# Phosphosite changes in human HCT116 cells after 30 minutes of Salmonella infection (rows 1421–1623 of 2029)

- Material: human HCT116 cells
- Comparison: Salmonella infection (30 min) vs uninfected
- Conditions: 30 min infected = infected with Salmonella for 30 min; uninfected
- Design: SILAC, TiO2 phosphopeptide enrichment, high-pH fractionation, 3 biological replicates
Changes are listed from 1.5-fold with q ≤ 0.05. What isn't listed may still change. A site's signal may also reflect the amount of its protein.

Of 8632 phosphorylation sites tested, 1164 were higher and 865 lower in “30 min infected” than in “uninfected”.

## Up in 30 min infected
PALB2 S190 [Q86YC2]: 1.9x, 3/3 agree, q=0.005; TFRC T21 [P02786]: 1.9x, 2/2 agree, q=0.03; SLC12A6 S1029 [Q9UHW9]: 1.9x, 2/2 agree, q=0.03; FAM83H S850 [Q6ZRV2]: 1.9x, 2/2 agree, q=0.02; PPP1R13L S567 [Q8WUF5]: 1.9x, 2/2 agree, q=0.02; NIPBL S301 [Q6KC79]: 1.9x, 3/3 agree, q=0.02; AHNAK S4960 [Q09666]: 1.9x, 2/2 agree, q=0.02; NEK9 S2 [Q8TD19]: 1.9x, 3/3 agree, q=0.005; OSBP S386 [P22059]: 1.9x, 3/3 agree, q=0.006; ATF7 T51 and/or T53 [P17544]: 1.9x, 2/2 agree, q=0.02; SF3A1 S451 [Q15459]: 1.9x, 2/2 agree, q=0.02; PSMF1 S152 [Q92530]: 1.9x, 3/3 agree, q=0.006; MPZL1 S210 [O95297]: 1.9x, 3/3 agree, q=0.007; PALM2AKAP2 S951 [Q9Y2D5]: 1.9x, 3/3 agree, q=0.007; DENND4C S989 [Q5VZ89]: 1.9x, 2/2 agree, q=0.02; WDR7 S1154 [Q9Y4E6]: 1.9x, 2/2 agree, q=0.02; IKBKG S31 [Q9Y6K9]: 1.9x, 2/2 agree, q=0.02; MYO9B S1354 [Q13459]: 1.9x, 2/2 agree, q=0.02; RALGPS2 S296 [Q86X27]: 1.8x, 2/2 agree, q=0.02; ITPRID2 S270 [P28290]: 1.8x, 3/3 agree, q=0.01; PLEKHG3 S1081 [A1L390]: 1.8x, 3/3 agree, q=0.006.
RPTOR S722 [Q8N122]: 1.8x, 3/3 agree, q=0.008; SRC Y419 [P12931]: 1.8x, 3/3 agree, q=0.01; CLK1 S140 [P49759]: 1.8x, 2/2 agree, q=0.03; CRTC2 S624 [Q53ET0]: 1.8x, 3/3 agree, q=0.006; ANKRD27 S962 [Q96NW4]: 1.8x, 2/2 agree, q=0.03; PHLDB2 T1110 [Q86SQ0]: 1.8x, 2/2 agree, q=0.02; TP53BP1 S1317 [Q12888]: 1.8x, 3/3 agree, q=0.007; AHNAK T490 [Q09666]: 1.8x, 3/3 agree, q=0.008; NCOA3 S857 [Q9Y6Q9]: 1.8x, 3/3 agree, q=0.01; CSPP1 S901 [Q1MSJ5]: 1.8x, 3/3 agree, q=0.005; OSBPL10 S209 [Q9BXB5]: 1.8x, 3/3 agree, q=0.02; AKAP13 S1876 [Q12802]: 1.8x, 2/2 agree, q=0.02; RNF20 S525 [Q5VTR2]: 1.8x, 3/3 agree, q=0.006; FERMT1 S361 [Q9BQL6]: 1.8x, 3/3 agree, q=0.005; CTNNB1 S552 [P35222]: 1.8x, 3/3 agree, q=0.008; SHTN1 S494 [A0MZ66]: 1.8x, 3/3 agree, q=0.006; PRR14L S582 [Q5THK1]: 1.8x, 3/3 agree, q=0.02; PRKAB1 S108 [Q9Y478]: 1.8x, 3/3 agree, q=0.006; RFX1 S159 [P22670]: 1.8x, 3/3 agree, q=0.006; SAFB S23 [Q15424]: 1.8x, 2/2 agree, q=0.02; SEC16A S1372 [O15027]: 1.8x, 2/2 agree, q=0.02.
STK26 S4 [Q9P289]: 1.8x, 2/2 agree, q=0.02; PHACTR2 S522 [O75167]: 1.8x, 3/3 agree, q=0.008; CABLES2 S105 [Q9BTV7]: 1.8x, 2/2 agree, q=0.02; NCOA7 S211 [Q8NI08]: 1.8x, 3/3 agree, q=0.03; NCOA7 S208 [Q8NI08]: 1.8x, 3/3 agree, q=0.03; DENND4C S1325 [Q5VZ89]: 1.8x, 3/3 agree, q=0.006; ZFYVE9 S306 [O95405]: 1.8x, 2/2 agree, q=0.02; TFG S193 [Q92734]: 1.8x, 2/2 agree, q=0.02; PCF11 S777 [O94913]: 1.8x, 2/2 agree, q=0.02; SNX2 S119 [O60749]: 1.8x, 2/2 agree, q=0.02; NTHL1 S14 [P78549]: 1.8x, 3/3 agree, q=0.02; NUDC S277 [Q9Y266]: 1.8x, 2/2 agree, q=0.02; HBS1L S127 [Q9Y450]: 1.8x, 3/3 agree, q=0.006; RICTOR S1396 [Q6R327]: 1.8x, 3/3 agree, q=0.007; ACLY S455 [P53396]: 1.8x, 3/3 agree, q=0.007; SPAG9 S265 [O60271]: 1.8x, 2/2 agree, q=0.02; SPAG9 S268 [O60271]: 1.8x, 2/2 agree, q=0.02; SNX17 S421 [Q15036]: 1.8x, 3/3 agree, q=0.009; FKBP15 S346 [Q5T1M5]: 1.8x, 3/3 agree, q=0.01; ITGB5 T782 [P18084]: 1.8x, 3/3 agree, q=0.01; BUB1B S670 [O60566]: 1.8x, 3/3 agree, q=0.01.
LYSMD1 S99 [Q96S90]: 1.8x, 2/2 agree, q=0.02; TACC2 S2512 [O95359]: 1.8x, 2/2 agree, q=0.02; PPP1R18 S224 [Q6NYC8]: 1.8x, 2/2 agree, q=0.03; PTPN14 S874 [Q15678]: 1.8x, 2/2 agree, q=0.05; ZFYVE16 S305 [Q7Z3T8]: 1.8x, 2/2 agree, q=0.03; RALGAPB T734 [Q86X10]: 1.8x, 2/2 agree, q=0.02; FLNB S2107 [O75369]: 1.8x, 2/2 agree, q=0.02; RNF20 S524 [Q5VTR2]: 1.8x, 3/3 agree, q=0.02; EPRS1 S747 [P07814]: 1.8x, 3/3 agree, q=0.02; AKAP12 S290 [Q02952]: 1.8x, 3/3 agree, q=0.007; FAM21C T231 [J3KP36]: 1.8x, 3/3 agree, q=0.02; TBC1D5 S544 [Q92609]: 1.8x, 2/2 agree, q=0.02; RBBP8 S379 [Q99708]: 1.8x, 2/2 agree, q=0.02; TBC1D5 S44 [Q92609]: 1.8x, 3/3 agree, q=0.007; PPP1R12C T560 [Q9BZL4]: 1.8x, 3/3 agree, q=0.02; KMT2A S3036 [Q03164]: 1.8x, 2/2 agree, q=0.02; AHNAK S210 [Q09666]: 1.8x, 3/3 agree, q=0.008; SH3KBP1 S503 [Q96B97]: 1.8x, 2/2 agree, q=0.02; MBP S96 [P02686]: 1.8x, 3/3 agree, q=0.006; MAPKAP1 S510 [Q9BPZ7]: 1.8x, 2/2 agree, q=0.02; MAP4 S14 [P27816]: 1.8x, 3/3 agree, q=0.006.
MKL1 S420 [B0QY83]: 1.8x, 2/2 agree, q=0.04; ADAR S599 [P55265]: 1.8x, 2/2 agree, q=0.03; PSMD1 T273 [Q99460]: 1.8x, 3/3 agree, q=0.009; JUP S665 [P14923]: 1.8x, 3/3 agree, q=0.009; ERBIN S1158 [Q96RT1]: 1.8x, 2/2 agree, q=0.02; AEBP2 S211 [Q6ZN18]: 1.8x, 2/2 agree, q=0.02; NDRG1 T366 [Q92597]: 1.8x, 3/3 agree, q=0.03; EIF4G3 S230 [O43432]: 1.8x, 3/3 agree, q=0.007; MAST2 S1247 [Q6P0Q8]: 1.8x, 2/2 agree, q=0.02; MTMR10 S751 [Q9NXD2]: 1.8x, 3/3 agree, q=0.007; FBXO6 S284 [Q9NRD1]: 1.8x, 3/3 agree, q=0.02; CDK16 S153 [Q00536]: 1.8x, 3/3 agree, q=0.01; SH3KBP1 S445 [Q96B97]: 1.8x, 3/3 agree, q=0.009; TSEN54 S178 [Q7Z6J9]: 1.8x, 2/2 agree, q=0.02; RUSC2 S781 [Q8N2Y8]: 1.8x, 2/2 agree, q=0.02; PEA15 S116 [Q15121]: 1.8x, 3/3 agree, q=0.01; ERBIN S1286 [Q96RT1]: 1.8x, 2/2 agree, q=0.02; RNF214 S501 [Q8ND24]: 1.8x, 2/2 agree, q=0.02.

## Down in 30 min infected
MAP1B S828 [P46821]: 1.7x, 2/2 agree, q=0.05; ARID1A S1604 [O14497]: 1.7x, 3/3 agree, q=0.02; PPM1J S76 [Q5JR12]: 1.7x, 2/2 agree, q=0.05; NUP50 S315 [Q9UKX7]: 1.7x, 3/3 agree, q=0.02; SORBS3 S530 [O60504]: 1.7x, 3/3 agree, q=0.03; RBBP6 S873 [Q7Z6E9]: 1.7x, 3/3 agree, q=0.02; SRRM2 S456 [Q9UQ35]: 1.7x, 3/3 agree, q=0.05; TRIP12 S991 [Q14669]: 1.7x, 3/3 agree, q=0.02; MAP1S S472 [Q66K74]: 1.7x, 3/3 agree, q=0.03; AGAP1 T836 [Q9UPQ3]: 1.7x, 3/3 agree, q=0.03; PI4K2A S47 [Q9BTU6]: 1.7x, 3/3 agree, q=0.03; TP53BP1 S1068 [Q12888]: 1.7x, 3/3 agree, q=0.02; BTF3 S201 [P20290]: 1.7x, 3/3 agree, q=0.02; TOPORS S98 [Q9NS56]: 1.7x, 3/3 agree, q=0.04; AKAP12 T1484 [Q02952]: 1.7x, 3/3 agree, q=0.02; SERBP1 S152 [Q8NC51]: 1.7x, 3/3 agree, q=0.03; ZFYVE21 S17 [Q9BQ24]: 1.7x, 2/2 agree, q=0.05; ZC3H18 S532 [Q86VM9]: 1.7x, 3/3 agree, q=0.02; USP6NL S714 [Q92738]: 1.7x, 2/2 agree, q=0.05; ARAF S257 [P10398]: 1.7x, 3/3 agree, q=0.03; HSP90AB1 S718 [P08238]: 1.7x, 2/2 agree, q=0.05.
NOC2L S56 [Q9Y3T9]: 1.7x, 3/3 agree, q=0.02; INCENP S306 [Q9NQS7]: 1.7x, 3/3 agree, q=0.03; RBM15 S292 [Q96T37]: 1.7x, 2/2 agree, q=0.05; CHERP S813 [Q8IWX8]: 1.7x, 2/2 agree, q=0.05; GTF3C2 S167 [Q8WUA4]: 1.7x, 3/3 agree, q=0.02; PER1 S704 [O15534]: 1.7x, 3/3 agree, q=0.05; FAM13B S760 [Q9NYF5]: 1.7x, 3/3 agree, q=0.02; ANKIB1 S737 [Q9P2G1]: 1.7x, 3/3 agree, q=0.03; SRP72 S621 [O76094]: 1.7x, 3/3 agree, q=0.05; SORBS3 S348 [O60504]: 1.7x, 3/3 agree, q=0.02; PAK1 S174 [Q13153]: 1.7x, 2/2 agree, q=0.05; GATAD2A S107 [Q86YP4]: 1.7x, 3/3 agree, q=0.03; RACGAP1 T342 [Q9H0H5]: 1.7x, 3/3 agree, q=0.02; PRRC2C T2682 [Q9Y520]: 1.7x, 2/2 agree, q=0.05; SYNJ1 S1392 [O43426]: 1.7x, 2/2 agree, q=0.05; PEX14 S44 [O75381]: 1.7x, 3/3 agree, q=0.03; DOT1L S1104 [Q8TEK3]: 1.7x, 3/3 agree, q=0.03; NUCKS1 T202 [Q9H1E3]: 1.7x, 3/3 agree, q=0.03; CBARP S528 [Q8N350]: 1.7x, 3/3 agree, q=0.03; MKNK2 S220 [Q9HBH9]: 1.7x, 3/3 agree, q=0.02; PRRC2B S613 [Q5JSZ5]: 1.7x, 3/3 agree, q=0.02.
NEK4 S563 [P51957]: 1.7x, 3/3 agree, q=0.02; NONO T450 [Q15233]: 1.7x, 3/3 agree, q=0.03; MAP7D1 S446 [Q3KQU3]: 1.7x, 2/2 agree, q=0.05; CHERP S815 [Q8IWX8]: 1.6x, 2/2 agree, q=0.05; JCAD S1321 [Q9P266]: 1.6x, 3/3 agree, q=0.03; CNNM3 S700 [Q8NE01]: 1.6x, 3/3 agree, q=0.03; SERBP1 S234 [Q8NC51]: 1.6x, 3/3 agree, q=0.02; TANC1 S1668 [Q9C0D5]: 1.6x, 3/3 agree, q=0.04; LEMD3 S187 [Q9Y2U8]: 1.6x, 3/3 agree, q=0.02; PDLIM2 S197 [Q96JY6]: 1.6x, 2/2 agree, q=0.05; ITPRID2 T1156 [P28290]: 1.6x, 3/3 agree, q=0.02; MYC S296 [P01106]: 1.6x, 3/3 agree, q=0.03; CENPF S3023 [P49454]: 1.6x, 3/3 agree, q=0.03; CEP170 S1260 [Q5SW79]: 1.6x, 3/3 agree, q=0.02; ARHGAP18 T158 [Q8N392]: 1.6x, 3/3 agree, q=0.03; MTCL1 S87 [Q9Y4B5]: 1.6x, 3/3 agree, q=0.02; DSP S2821 [P15924]: 1.6x, 3/3 agree, q=0.02; ITGB4 T1487 [P16144]: 1.6x, 3/3 agree, q=0.03; PPHLN1 S172 [Q8NEY8]: 1.6x, 2/2 agree, q=0.05; MPRIP S619 [Q6WCQ1]: 1.6x, 3/3 agree, q=0.03; MTCL1 S618 [Q9Y4B5]: 1.6x, 3/3 agree, q=0.05.
IKBKB S672 [O14920]: 1.6x, 3/3 agree, q=0.03; MAP4 S928 [P27816]: 1.6x, 3/3 agree, q=0.02; TRIP10 S296 [Q15642]: 1.6x, 3/3 agree, q=0.03; PLEC S1435 [Q15149]: 1.6x, 3/3 agree, q=0.02; FCHO2 S488 [Q0JRZ9]: 1.6x, 2/2 agree, q=0.05; SAP30BP S52 [Q9UHR5]: 1.6x, 3/3 agree, q=0.02; SNRNP70 S226 [P08621]: 1.6x, 3/3 agree, q=0.03; HPS5 S534 [Q9UPZ3]: 1.6x, 3/3 agree, q=0.05; RANBP2 S1835 [P49792]: 1.6x, 3/3 agree, q=0.04; YAP1 S61 [P46937]: 1.6x, 3/3 agree, q=0.03; MYBBP1A S1308 [Q9BQG0]: 1.6x, 3/3 agree, q=0.03; BAG6 S1117 [P46379]: 1.6x, 3/3 agree, q=0.03; PIAS1 S485 [O75925]: 1.6x, 3/3 agree, q=0.02; CLSPN S810 [Q9HAW4]: 1.6x, 3/3 agree, q=0.03; KANSL3 S633 [Q9P2N6]: 1.6x, 3/3 agree, q=0.03; HJURP S473 [Q8NCD3]: 1.6x, 3/3 agree, q=0.03; LRRFIP1 S766 [Q32MZ4]: 1.6x, 3/3 agree, q=0.03; CSNK1D S382 [P48730]: 1.6x, 3/3 agree, q=0.03; SLTM S1002 [Q9NWH9]: 1.6x, 3/3 agree, q=0.02; TMPO T74 [P42166]: 1.6x, 3/3 agree, q=0.03; PCM1 S110 [Q15154]: 1.6x, 3/3 agree, q=0.03.
MINK1 S763 [Q8N4C8]: 1.6x, 3/3 agree, q=0.02; ALS2 S492 [Q96Q42]: 1.6x, 3/3 agree, q=0.02; PROSER2 S311 [Q86WR7]: 1.6x, 3/3 agree, q=0.05; CDAN1 T71 [Q8IWY9]: 1.6x, 3/3 agree, q=0.05; EML4 S146 [Q9HC35]: 1.6x, 3/3 agree, q=0.03; IRF2BP1 S371 [Q8IU81]: 1.6x, 3/3 agree, q=0.03; SAFB S601 [Q15424]: 1.6x, 3/3 agree, q=0.03; CDC5L T438 [Q99459]: 1.6x, 3/3 agree, q=0.02; PHRF1 S867 [Q9P1Y6]: 1.6x, 3/3 agree, q=0.02; AKAP12 S283 [Q02952]: 1.6x, 3/3 agree, q=0.02; ASXL2 S562 [Q76L83]: 1.6x, 3/3 agree, q=0.03; CLSPN S823 [Q9HAW4]: 1.6x, 3/3 agree, q=0.03; LEMD2 S139 [Q8NC56]: 1.6x, 3/3 agree, q=0.03; MAP2 S1782 [P11137]: 1.6x, 3/3 agree, q=0.03; DDHD1 S8 [Q8NEL9]: 1.6x, 3/3 agree, q=0.03; RICTOR S1177 [Q6R327]: 1.6x, 3/3 agree, q=0.03; DDX21 S71 [Q9NR30]: 1.6x, 3/3 agree, q=0.02.